## Toxoplasma gondii Microneme protein MIC17A (TGGT1_200250)

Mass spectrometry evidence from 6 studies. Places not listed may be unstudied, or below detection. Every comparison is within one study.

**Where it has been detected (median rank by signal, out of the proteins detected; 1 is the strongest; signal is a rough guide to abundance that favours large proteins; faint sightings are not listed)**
tachyzoites | rank 350 of 4400 (3 studies, 350 to 540)
cultured cells | rank 480 of 2600 (1 study)

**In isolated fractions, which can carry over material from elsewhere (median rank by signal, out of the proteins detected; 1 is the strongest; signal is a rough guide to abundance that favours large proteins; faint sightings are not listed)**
tachyzoites, vesicle-depleted supernatant | rank 94 of 510 (1 study)
tachyzoites, secreted proteins | rank 110 of 610 (1 study)

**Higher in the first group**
cultured human cells | Toxoplasma gondii infection vs uninfected | quantified only in infected (n=6)